# Carbohydrate sulfotransferase 4 (CHST4), Homo sapiens [Q8NCG5]

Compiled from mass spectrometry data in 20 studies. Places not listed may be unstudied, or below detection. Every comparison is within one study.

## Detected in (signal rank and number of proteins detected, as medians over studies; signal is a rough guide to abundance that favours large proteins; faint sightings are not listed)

  AsPC-1 cells; rank 3600 of 6700 (1 study)
  bile duct; rank 3200 of 4600 (1 study)
  blastocyst; rank 3700 of 5800 (1 study)
  pancreas; rank 4000 of 6200 (1 study)
  Calu-3 cells (Homo sapiens with Severe acute respiratory syndrome coronavirus 2); rank 4500 of 7500 (2 studies, 3900 to 5100)
  pancreatic tumor; rank 4600 of 7600 (1 study)
  induced pluripotent stem cells; rank 4900 of 7900 (4 studies, 4400 to 5000)
  embryoid bodies; rank 6100 of 9500 (1 study)

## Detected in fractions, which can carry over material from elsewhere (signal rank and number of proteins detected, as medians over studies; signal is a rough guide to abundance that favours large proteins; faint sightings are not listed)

  bronchial epithelial cells, mucus; rank 1000 of 4000 (1 study)

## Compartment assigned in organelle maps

  Golgi apparatus; U2OS cells

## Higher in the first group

  microdissected parenchymal regions of pancreas from pancreatic ductal adenocarcinoma patients; neoplastic parenchyma vs histologically healthy acinar parenchyma: 3.4-fold (n=9)
  human PaTu-8902 pancreatic cancer cells; 500 nM brequinar (7 days) vs DMSO: 4.6-fold (n=3)
  human PaTu-8902 pancreatic cancer cells; 5 uM brequinar (7 days) vs DMSO: 2.5-fold (n=3)

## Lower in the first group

  cultured human cells (FamC set); Torin vs DMSO: 1.7-fold (n=4)
  cultured human cells (FamC set); Torin plus ATR inhibitor vs Torin alone: 1.3-fold (n=4)
  embryoid bodies differentiated from human H9 embryonic stem cells vs human H9 embryonic stem cells; embryoid body differentiation vs undifferentiated stem cells: 2.2-fold (n=3)
  embryoid bodies differentiated from human HS980 embryonic stem cells vs human HS980 embryonic stem cells; embryoid body differentiation vs undifferentiated stem cells: 2.1-fold (n=3)
  human hiPSC-derived Ngn2-induced neurons vs human hiPSCs; Ngn2-induced neurons (18 days) vs hiPSCs: 34-fold (n=2)
  human induced pluripotent stem cells differentiated into keratinocytes in culture; day 17 of differentiation vs day 0: quantified only in Day 0 (n=5)
  human NCI-H1944 lung adenocarcinoma cells; IFN-γ (48 h) vs no IFN-γ, both with PTP4A1 siRNA: 1.4-fold (n=3)
  human naive pluripotent stem cells differentiated in 2D culture toward trophectoderm; 2% DMSO vs N2B27 medium without DMSO: 1.5-fold
  human UM-Chor1 chordoma cells expressing Cas9; TBXT-inhibiting DARPin D4 vs control DARPin E3_5, both with IGFBP3 knockout: quantified only in IGFBP3 KO (n=3)